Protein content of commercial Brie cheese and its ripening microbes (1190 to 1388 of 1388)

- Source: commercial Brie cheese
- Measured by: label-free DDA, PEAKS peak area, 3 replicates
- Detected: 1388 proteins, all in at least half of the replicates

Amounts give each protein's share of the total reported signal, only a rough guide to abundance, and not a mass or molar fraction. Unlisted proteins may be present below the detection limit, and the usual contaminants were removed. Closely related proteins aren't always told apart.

- infB (Translation initiation factor IF-2) from Streptococcus thermophilus  1.3 ppm
- PCAMFM013_S008g000132 (Homoserine dehydrogenase) from Penicillium camemberti  1.3 ppm, seen in 2 of 3
- PCAMFM013_S005g000395 (Nitrilase/cyanide hydratase and apolipoprotein N-acyltransferase) from Penicillium camemberti  1.3 ppm, seen in 2 of 3
- def (Peptide deformylase) from Streptococcus thermophilus  1.3 ppm
- CCL26 (C-C motif chemokine) from Bos taurus  1.3 ppm, seen in 2 of 3
- PCAMFM013_S024g000031 (Small nuclear ribonucleoprotein Sm D3) from Penicillium camemberti  1.3 ppm, seen in 2 of 3
- PCAMFM013_S011g000150 (Tyrosine-protein kinase catalytic domain) from Penicillium camemberti  1.3 ppm
- DV451_002211 (Glycogen [starch] synthase) from Geotrichum candidum  1.3 ppm, seen in 2 of 3
- GSY2 (Glycogen [starch] synthase) from Kluyveromyces marxianus  1.3 ppm, seen in 2 of 3
- KLLA0_F23133g (Glycogen [starch] synthase) from Kluyveromyces lactis  1.3 ppm, seen in 2 of 3
- DV451_002514 (Glycogen [starch] synthase) from Geotrichum candidum  1.3 ppm, seen in 2 of 3
- PCAMFM013_S019g000016 (Arp2/3 complex 34 kDa subunit) from Penicillium camemberti  1.3 ppm, seen in 2 of 3
- BN980_GECA08s02551g (UTP--glucose-1-phosphate uridylyltransferase) from Geotrichum candidum  1.3 ppm, seen in 2 of 3
- PLBD2 (Putative phospholipase B-like 2) from Bos taurus  1.3 ppm, seen in 2 of 3
- PCAMFM013_S033g000024 (DUF985 domain-containing protein) from Penicillium camemberti  1.3 ppm, seen in 2 of 3
- PCAMFM013_S003g000762 (Neutrophil cytosol factor 2) from Penicillium camemberti  1.3 ppm, seen in 2 of 3
- PCAMFM013_S024g000183 (RNA polymerase sigma factor 54 interaction) from Penicillium camemberti  1.3 ppm, seen in 2 of 3
- PCAMFM013_S002g000537 (Peptidyl-prolyl cis-trans isomerase) from Penicillium camemberti  1.3 ppm, seen in 2 of 3
- A0AAA9SKR8 (Ig-like domain-containing protein) from Bos taurus  1.3 ppm, seen in 2 of 3
- PCAMFM013_S001g000263 (Thioredoxin) from Penicillium camemberti  1.3 ppm, seen in 2 of 3
- PCAMFM013_S005g000218 (H/ACA ribonucleoprotein complex subunit) from Penicillium camemberti  1.2 ppm, seen in 2 of 3
- PCAMFM013_S010g000437 (Str. FM013) from Penicillium camemberti  1.2 ppm, seen in 2 of 3
- PCAMFM013_S005g000456 (Proteasome component (PCI) domain) from Penicillium camemberti  1.2 ppm, seen in 2 of 3
- PCAMFM013_S007g000310 (Nucleolar protein 58) from Penicillium camemberti  1.2 ppm, seen in 2 of 3
- PCAMFM013_S001g000584 (T-complex protein 1 subunit zeta) from Penicillium camemberti  1.2 ppm, seen in 2 of 3
- LOC112448555 (Ribonuclease A-domain domain-containing protein) from Bos taurus  1.2 ppm, seen in 2 of 3
- CSTB (Cystatin-B) from Bos taurus  1.2 ppm, seen in 2 of 3
- A0A3Q1MSF6 (Ig-like domain-containing protein) from Bos taurus  1.2 ppm, seen in 2 of 3
- ADK1 (Adenylate kinase) from Debaryomyces hansenii  1.2 ppm, seen in 2 of 3
- ADK1 (Adenylate kinase) from Geotrichum candidum  1.2 ppm, seen in 2 of 3
- PCAMFM013_S003g000192 (ATPase AAA+ type core) from Penicillium camemberti  1.2 ppm, seen in 2 of 3
- KLLA0_F04675g (KLLA0F04675p) from Kluyveromyces lactis  1.2 ppm
- rheA (DEAD-box ATP-dependent RNA helicase CshA) from Streptococcus thermophilus  1.2 ppm
- PCAMFM013_S003g000143 (Vesicular-fusion protein SEC18) from Penicillium camemberti  1.2 ppm, seen in 2 of 3
- PCAMFM013_S004g000564 (D-lactate dehydrogenase (cytochrome)) from Penicillium camemberti  1.2 ppm, seen in 2 of 3
- STX3 (Syntaxin 3) from Bos taurus  1.2 ppm, seen in 2 of 3
- PCAMFM013_S036g000011 (ubiquitinyl hydrolase 1) from Penicillium camemberti  1.2 ppm, seen in 2 of 3
- PCAMFM013_S004g000401 (Ribosomal protein S10) from Penicillium camemberti  1.2 ppm
- PSMC4 (26S proteasome regulatory subunit 6B) from Bos taurus  1.2 ppm
- PCAMFM013_S010g000300 (Polyketide cyclase/dehydrase) from Penicillium camemberti  1.2 ppm, seen in 2 of 3
- PCAMFM013_S007g000032 (Mitochondrial substrate carrier) from Penicillium camemberti  1.1 ppm, seen in 2 of 3
- CTSS (Cathepsin S) from Bos taurus  1.1 ppm, seen in 2 of 3
- PLA2G3 (phospholipase A2) from Bos taurus  1.1 ppm
- UBA1 (E1 ubiquitin-activating enzyme) from Kluyveromyces marxianus  1.1 ppm
- SERPINA3-7 (Serpin A3-7) from Bos taurus  1.1 ppm
- LACR_1499 (Glutathione peroxidase) from Lactococcus lactis  1.1 ppm, seen in 2 of 3
- gpo (Glutathione peroxidase) from Lactococcus lactis  1.1 ppm, seen in 2 of 3
- PCAMFM013_S016g000234 (RHO protein GDP dissociation inhibitor) from Penicillium camemberti  1.1 ppm, seen in 2 of 3
- PCAMFM013_S011g000253 (3-methyl-2-oxobutanoate dehydrogenase (2-methylpropanoyl-transferring)) from Penicillium camemberti  1.1 ppm, seen in 2 of 3
- PCAMFM013_S024g000189 (NADH:ubiquinone oxidoreductase subunit G) from Penicillium camemberti  1.1 ppm, seen in 2 of 3
- A0A3Q1LLT0 (Ig-like domain-containing protein) from Bos taurus  1.1 ppm, seen in 2 of 3
- PCAMFM013_S025g000061 (Beta-lactamase-like) from Penicillium camemberti  1.1 ppm, seen in 2 of 3
- PCAMFM013_S011g000302 (Cytochrome b5) from Penicillium camemberti  1.1 ppm, seen in 2 of 3
- PSMC1 (Proteasome (Prosome macropain) 26S subunit ATPase 1) from Bos taurus  1.1 ppm, seen in 2 of 3
- PCAMFM013_S008g000394 (Putative stress-responsive nuclear envelope protein Ish1) from Penicillium camemberti  1 ppm, seen in 2 of 3
- PCAMFM013_S002g000625 (Cytochrome c oxidase subunit 8 mitochondrial) from Penicillium camemberti  1 ppm
- PCAMFM013_S006g000129 (Adenylosuccinate lyase) from Penicillium camemberti  1 ppm, seen in 2 of 3
- PCAMFM013_S031g000051 (Casein kinase II subunit alpha) from Penicillium camemberti  1 ppm, seen in 2 of 3
- PCAMFM013_S011g000360 (Importin subunit alpha) from Penicillium camemberti  1 ppm, seen in 2 of 3
- PCAMFM013_S008g000203 (Mannose-6-phosphate isomerase) from Penicillium camemberti  1 ppm, seen in 2 of 3
- rpsS (Small ribosomal subunit protein uS19) from Lactococcus lactis  1 ppm, seen in 2 of 3
- ANXA2 (Annexin A2) from Bos taurus  0.98 ppm
- trpA (Tryptophan synthase alpha chain) from Streptococcus thermophilus  0.97 ppm
- luxS (S-ribosylhomocysteine lyase) from Streptococcus thermophilus  0.95 ppm, seen in 2 of 3
- TXN (Thioredoxin) from Bos taurus  0.94 ppm
- GDI1 (Rab GDP dissociation inhibitor alpha) from Bos taurus  0.94 ppm, seen in 2 of 3
- proS (Proline--tRNA ligase) from Streptococcus thermophilus  0.93 ppm, seen in 2 of 3
- PCAMFM013_S002g000275 (Dihydroorotate dehydrogenase (quinone) mitochondrial) from Penicillium camemberti  0.93 ppm, seen in 2 of 3
- PCAMFM013_S004g000543 (Proteasome component (PCI) domain) from Penicillium camemberti  0.93 ppm, seen in 2 of 3
- PCAMFM013_S002g000526 (Armadillo-type fold) from Penicillium camemberti  0.93 ppm, seen in 2 of 3
- PCAMFM013_S016g000213 (Actin-related protein 3) from Penicillium camemberti  0.92 ppm, seen in 2 of 3
- dnaK (Chaperone protein DnaK) from Lactococcus lactis  0.92 ppm, seen in 2 of 3
- PCAMFM013_S005g000548 (Adenosine/AMP deaminase) from Penicillium camemberti  0.9 ppm, seen in 2 of 3
- MSTN (Growth/differentiation factor 8) from Bos taurus  0.9 ppm
- PCAMFM013_S016g000159 (non-specific serine/threonine protein kinase) from Penicillium camemberti  0.89 ppm, seen in 2 of 3
- HBB (Hemoglobin subunit beta) from Bos taurus  0.89 ppm, seen in 2 of 3
- KLLA0_F14707g (26S proteasome regulatory subunit 4 homolog) from Kluyveromyces lactis  0.89 ppm, seen in 2 of 3
- DEHA2C04972g (26S proteasome regulatory subunit 4 homolog) from Debaryomyces hansenii  0.89 ppm, seen in 2 of 3
- BN980_GECA06s02298g (Similar to Saccharomyces cerevisiae YDL007W RPT2 One of six ATPases of the 19S regulatory particle of the 26S proteasome) from Geotrichum candidum  0.89 ppm, seen in 2 of 3
- PCAMFM013_S013g000227 (Pentafunctional AROM polypeptide) from Penicillium camemberti  0.88 ppm, seen in 2 of 3
- DEHA2G21186g (T-complex protein 1 subunit gamma) from Debaryomyces hansenii  0.88 ppm, seen in 2 of 3
- PCAMFM013_S003g000457 (Pseudouridine synthase/archaeosine transglycosylase) from Penicillium camemberti  0.88 ppm, seen in 2 of 3
- PCAMFM013_S004g000772 (Mpv17/PMP22) from Penicillium camemberti  0.87 ppm
- EFT1 (Elongation factor 2) from Debaryomyces hansenii  0.86 ppm, seen in 2 of 3
- PDIA3 (Protein disulfide isomerase family A member 3) from Bos taurus  0.86 ppm, seen in 2 of 3
- purA (Adenylosuccinate synthetase) from Streptococcus thermophilus  0.85 ppm, seen in 2 of 3
- PCAMFM013_S002g000029 (Aspartate aminotransferase) from Penicillium camemberti  0.83 ppm, seen in 2 of 3
- PCAMFM013_S010g000082 (Mannose-1-phosphate guanyltransferase) from Penicillium camemberti  0.83 ppm, seen in 2 of 3
- PCAMFM013_S025g000055 (Zinc finger CHCC-type) from Penicillium camemberti  0.82 ppm, seen in 2 of 3
- PCAMFM013_S003g000085 (MICOS complex subunit MIC10) from Penicillium camemberti  0.82 ppm, seen in 2 of 3
- TGFB1 (Transforming growth factor beta) from Bos taurus  0.82 ppm, seen in 2 of 3
- PCAMFM013_S029g000087 (Arginine biosynthesis bifunctional protein ArgJ mitochondrial) from Penicillium camemberti  0.82 ppm, seen in 2 of 3
- DV451_000352 (Glutamate dehydrogenase) from Geotrichum candidum  0.81 ppm, seen in 2 of 3
- BMP1 (Metalloendopeptidase) from Bos taurus  0.8 ppm, seen in 2 of 3
- PCAMFM013_S002g000189 (Phospho-2-dehydro-3-deoxyheptonate aldolase) from Penicillium camemberti  0.8 ppm, seen in 2 of 3
- PCAMFM013_S001g000699 (NAD(P)-binding domain) from Penicillium camemberti  0.8 ppm, seen in 2 of 3
- rpoC (DNA-directed RNA polymerase subunit beta') from Streptococcus thermophilus  0.8 ppm, seen in 2 of 3
- PCAMFM013_S001g000026 (Isocitrate/isopropylmalate dehydrogenase) from Penicillium camemberti  0.79 ppm, seen in 2 of 3
- tkt (Transketolase) from Streptococcus thermophilus  0.79 ppm
- P4HB (Protein disulfide-isomerase) from Bos taurus  0.78 ppm
- PCAMFM013_S008g000414 (Uncharacterized protein) from Penicillium camemberti  0.77 ppm, seen in 2 of 3
- ureC (Urease subunit alpha) from Streptococcus thermophilus  0.75 ppm
- STXBP2 (Syntaxin-binding protein 2) from Bos taurus  0.75 ppm, seen in 2 of 3
- TXNDC5 (Thioredoxin domain containing 5) from Bos taurus  0.74 ppm
- PCAMFM013_S011g000173 (Pyridoxal phosphate-dependent transferase major domain) from Penicillium camemberti  0.73 ppm, seen in 2 of 3
- PCAMFM013_S020g000218 (Serine/threonine-protein phosphatase) from Penicillium camemberti  0.72 ppm, seen in 2 of 3
- PCAMFM013_S001g000231 (Mov34/MPN/PAD-1) from Penicillium camemberti  0.72 ppm, seen in 2 of 3
- PCAMFM013_S005g000145 (Uncharacterized protein) from Penicillium camemberti  0.72 ppm, seen in 2 of 3
- PCAMFM013_S008g000118 (26S proteasome complex ubiquitin receptor subunit Rpn13) from Penicillium camemberti  0.71 ppm, seen in 2 of 3
- S100A8 (Protein S100-A8) from Bos taurus  0.71 ppm
- stu0113 (UPF0210 protein stu0113) from Streptococcus thermophilus  0.69 ppm, seen in 2 of 3
- GUSB (Beta-glucuronidase) from Bos taurus  0.69 ppm, seen in 2 of 3
- ITIH1 (Inter-alpha-trypsin inhibitor heavy chain H1) from Bos taurus  0.69 ppm, seen in 2 of 3
- PCAMFM013_S009g000169 (Flavoprotein WrbA) from Penicillium camemberti  0.69 ppm, seen in 2 of 3
- CPB2 (Carboxypeptidase B2) from Bos taurus  0.68 ppm
- PCAMFM013_S003g000219 (Short-chain dehydrogenase/reductase SDR) from Penicillium camemberti  0.68 ppm, seen in 2 of 3
- PCAMFM013_S021g000232 (T-complex protein 1 subunit eta) from Penicillium camemberti  0.68 ppm, seen in 2 of 3
- LOC104968484 (Ig-like domain-containing protein) from Bos taurus  0.68 ppm, seen in 2 of 3
- PCAMFM013_S022g000183 (Phosphatidylserine decarboxylase-related) from Penicillium camemberti  0.66 ppm, seen in 2 of 3
- PCAMFM013_S002g000993 (UV excision repair protein RAD23) from Penicillium camemberti  0.66 ppm, seen in 2 of 3
- PCAMFM013_S002g000597 (Metallophosphoesterase) from Penicillium camemberti  0.64 ppm, seen in 2 of 3
- clpE (ATP-dependent Clp protease) from Streptococcus thermophilus  0.64 ppm, seen in 2 of 3
- PCAMFM013_S010g000155 (Peptidase S59 nucleoporin) from Penicillium camemberti  0.64 ppm, seen in 2 of 3
- BN980_GECA08s01583g (Malate synthase) from Geotrichum candidum  0.63 ppm, seen in 2 of 3
- PCAMFM013_S005g000363 (Short-chain dehydrogenase/reductase SDR) from Penicillium camemberti  0.63 ppm, seen in 2 of 3
- PCAMFM013_S035g000066 (1 4-alpha-glucan-branching enzyme) from Penicillium camemberti  0.62 ppm, seen in 2 of 3
- PCAMFM013_S041g000056 (HIRA-interacting protein 5) from Penicillium camemberti  0.61 ppm, seen in 2 of 3
- PCAMFM013_S015g000081 (proton-translocating NAD(P)(+) transhydrogenase) from Penicillium camemberti  0.61 ppm, seen in 2 of 3
- PCAMFM013_S004g000499 (Archaeal translation initiation factor aIF-2 beta subunit) from Penicillium camemberti  0.6 ppm, seen in 2 of 3
- A0A3Q1MJQ1 (Histone H4) from Bos taurus  0.6 ppm, seen in 2 of 3
- P4HA1 (Prolyl 4-hydroxylase subunit alpha-1) from Bos taurus  0.6 ppm, seen in 2 of 3
- PCAMFM013_S001g000512 (NADH:ubiquinone reductase (non-electrogenic)) from Penicillium camemberti  0.59 ppm, seen in 2 of 3
- pyrE (Orotate phosphoribosyltransferase) from Streptococcus thermophilus  0.59 ppm, seen in 2 of 3
- FAM20A (FAM20A golgi associated secretory pathway pseudokinase) from Bos taurus  0.59 ppm, seen in 2 of 3
- glgP (Alpha-1 4 glucan phosphorylase) from Streptococcus thermophilus  0.59 ppm, seen in 2 of 3
- fusA (Elongation factor G) from Lentilactobacillus parabuchneri  0.58 ppm, seen in 2 of 3
- PCAMFM013_S004g000573 (Sorting nexin-3) from Penicillium camemberti  0.56 ppm, seen in 2 of 3
- PCAMFM013_S006g000135 (Str. FM013) from Penicillium camemberti  0.55 ppm, seen in 2 of 3
- PCAMFM013_S008g000101 (Guanine nucleotide binding protein (G-protein) alpha subunit) from Penicillium camemberti  0.54 ppm, seen in 2 of 3
- PCAMFM013_S002g000849 (Branched-chain-amino-acid aminotransferase) from Penicillium camemberti  0.54 ppm, seen in 2 of 3
- RAB2A (Ras-related protein Rab-2A) from Bos taurus  0.53 ppm, seen in 2 of 3
- stu1654 (Polar amino acid ABC uptake transporter substrate binding protein) from Streptococcus thermophilus  0.53 ppm
- LGMN (Legumain) from Bos taurus  0.52 ppm, seen in 2 of 3
- PCAMFM013_S001g000328 (Phospho-2-dehydro-3-deoxyheptonate aldolase) from Penicillium camemberti  0.52 ppm, seen in 2 of 3
- AGRN (Agrin) from Bos taurus  0.52 ppm, seen in 2 of 3
- PCAMFM013_S002g001062 (Acyl-coenzyme A oxidase) from Penicillium camemberti  0.51 ppm, seen in 2 of 3
- A0A3Q1MIR5 (thioredoxin-dependent peroxiredoxin) from Bos taurus  0.49 ppm, seen in 2 of 3
- PRDX1 (Peroxiredoxin-1) from Bos taurus  0.49 ppm, seen in 2 of 3
- PCAMFM013_S019g000176 (L-arabinitol 4-dehydrogenase) from Penicillium camemberti  0.49 ppm, seen in 2 of 3
- A0A3Q1MED5 (t-SNARE coiled-coil homology domain-containing protein) from Bos taurus  0.49 ppm, seen in 2 of 3
- PCAMFM013_S001g000696 (Alcohol dehydrogenase superfamily zinc-containing) from Penicillium camemberti  0.48 ppm, seen in 2 of 3
- PCAMFM013_S004g000249 (T-complex protein 1 subunit delta) from Penicillium camemberti  0.48 ppm, seen in 2 of 3
- trpB (Tryptophan synthase beta chain) from Lactococcus lactis  0.47 ppm, seen in 2 of 3
- PCAMFM013_S039g000021 (Lactoylglutathione lyase) from Penicillium camemberti  0.47 ppm
- PCAMFM013_S033g000085 (WD40/YVTN repeat-like-containing domain) from Penicillium camemberti  0.44 ppm, seen in 2 of 3
- PCAMFM013_S013g000314 (enoyl-[acyl-carrier-protein] reductase) from Penicillium camemberti  0.42 ppm
- PLOD3 (procollagen-lysine 5-dioxygenase) from Bos taurus  0.42 ppm
- hpt (Hypoxanthine-guanine phosphoribosyltransferase) from Streptococcus thermophilus  0.42 ppm, seen in 2 of 3
- DEHA2E03674g (Serine/threonine-protein phosphatase) from Debaryomyces hansenii  0.41 ppm, seen in 2 of 3
- PCAMFM013_S001g000621 (Heat shock protein Hsp70) from Penicillium camemberti  0.4 ppm, seen in 2 of 3
- rplB (Large ribosomal subunit protein uL2) from Leuconostoc mesenteroides  0.4 ppm, seen in 2 of 3
- PCAMFM013_S001g000872 (TGS) from Penicillium camemberti  0.4 ppm, seen in 2 of 3
- ALDH3B2 (Aldehyde dehydrogenase) from Bos taurus  0.38 ppm, seen in 2 of 3
- RAB2B (RAB2B member RAS onco family) from Bos taurus  0.38 ppm, seen in 2 of 3
- POFUT2 (GDP-fucose protein O-fucosyltransferase 2) from Bos taurus  0.38 ppm, seen in 2 of 3
- alaS (Alanine--tRNA ligase) from Streptococcus thermophilus  0.38 ppm, seen in 2 of 3
- INHCA (Inhibitor of carbonic anhydrase) from Bos taurus  0.38 ppm
- PCAMFM013_S007g000040 (ENTH/VHS) from Penicillium camemberti  0.37 ppm, seen in 2 of 3
- PCAMFM013_S006g000032 (tRNA-binding domain) from Penicillium camemberti  0.37 ppm, seen in 2 of 3
- CST6 (Cystatin E/M) from Bos taurus  0.35 ppm, seen in 2 of 3
- PCAMFM013_S019g000084 (BAR) from Penicillium camemberti  0.34 ppm, seen in 2 of 3
- galU (UTP--glucose-1-phosphate uridylyltransferase) from Streptococcus thermophilus  0.33 ppm, seen in 2 of 3
- CCN1 (CCN family member 1) from Bos taurus  0.33 ppm
- ftsH (ATP-dependent zinc metalloprotease FtsH) from Streptococcus thermophilus  0.32 ppm, seen in 2 of 3
- PCAMFM013_S002g000620 (Ornithine carbamoyltransferase mitochondrial) from Penicillium camemberti  0.31 ppm, seen in 2 of 3
- PCAMFM013_S017g000148 (Pre-mRNA-processing factor 19) from Penicillium camemberti  0.31 ppm, seen in 2 of 3
- ATP13A4 (Cation-transporting ATPase) from Bos taurus  0.3 ppm, seen in 2 of 3
- manL (PTS system mannose-specific EIIAB component) from Streptococcus thermophilus  0.3 ppm, seen in 2 of 3
- PGK1 (Phosphoglycerate kinase 1) from Bos taurus  0.3 ppm, seen in 2 of 3
- rpoB (DNA-directed RNA polymerase subunit beta) from Streptococcus thermophilus  0.27 ppm, seen in 2 of 3
- PCAMFM013_S004g000106 (Str. FM013) from Penicillium camemberti  0.25 ppm, seen in 2 of 3
- purB (Adenylosuccinate lyase) from Lactococcus lactis  0.25 ppm, seen in 2 of 3
- LACR_1804 (Adenylosuccinate lyase) from Lactococcus lactis  0.25 ppm, seen in 2 of 3
- purB (Adenylosuccinate lyase) from Leuconostoc mesenteroides  0.25 ppm, seen in 2 of 3
- PCAMFM013_S010g000089 (glycerol kinase) from Penicillium camemberti  0.24 ppm, seen in 2 of 3
- MAN2A1 (Mannosidase alpha class 2A member 1) from Bos taurus  0.22 ppm, seen in 2 of 3
- EEF2 (Elongation factor 2) from Bos taurus  0.21 ppm, seen in 2 of 3
- ADE17 (Bifunctional purine biosynthesis protein ADE17) from Kluyveromyces marxianus  0.21 ppm, seen in 2 of 3
- KLLA0_F17655g (KLLA0F17655p) from Kluyveromyces lactis  0.21 ppm, seen in 2 of 3
- DEHA2F14960g (DEHA2F14960p) from Debaryomyces hansenii  0.21 ppm, seen in 2 of 3
- rpsQ (Small ribosomal subunit protein uS17) from Streptococcus thermophilus  0.2 ppm, seen in 2 of 3
- ACSS2 (Propionate--CoA ligase) from Bos taurus  0.2 ppm, seen in 2 of 3
- P4HA2 (procollagen-proline 4-dioxygenase) from Bos taurus  0.18 ppm, seen in 2 of 3
- A0A3Q1M4R3 (L-lactate dehydrogenase) from Bos taurus  0.18 ppm
- FAM23169_01740 (ATP-dependent Clp protease ATP-binding subunit ClpE) from Lentilactobacillus parabuchneri  0.16 ppm, seen in 2 of 3
- CHP1 (Calcineurin B homologous protein 1) from Bos taurus  0.15 ppm, seen in 2 of 3
- PCAMFM013_S041g000014 (Mannose-P-dolichol utilization defect 1 protein homolog) from Penicillium camemberti  0.14 ppm, seen in 2 of 3
- PCAMFM013_S002g001005 (DNA damage-inducible protein 1) from Penicillium camemberti  0.094 ppm, seen in 2 of 3
- PCMT1 (Protein-L-isoaspartate (D-aspartate) O-methyltransferase) from Bos taurus  0.04 ppm, seen in 2 of 3